**RSU1 – Ras suppressor protein 1 in Canis lupus**

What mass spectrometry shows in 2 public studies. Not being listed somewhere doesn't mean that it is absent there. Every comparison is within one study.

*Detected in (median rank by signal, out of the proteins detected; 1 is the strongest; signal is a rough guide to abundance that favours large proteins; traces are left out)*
  endothelial colony-forming cells	rank 710 of 7200 (1 study)
  SI-6 cells (Canis lupus familiaris with Influenza A virus)	rank 860 of 1300 (1 study)
  MDCK cells (Canis lupus familiaris with Influenza A virus)	rank 880 of 1300 (1 study)